Homo sapiens cDNA FLJ23854 fis, clone LNG06315 (Q8TCI4)

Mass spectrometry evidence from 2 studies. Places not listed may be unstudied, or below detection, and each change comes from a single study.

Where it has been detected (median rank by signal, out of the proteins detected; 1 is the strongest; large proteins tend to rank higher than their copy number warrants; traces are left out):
• MAST109 cells — #3900 of 8700 (1 study)
• Mast97 cells — #4200 of 8700 (1 study)
• SEM cells — #4100 of 8100 (1 study)
• KCNR cells — #4700 of 8700 (1 study)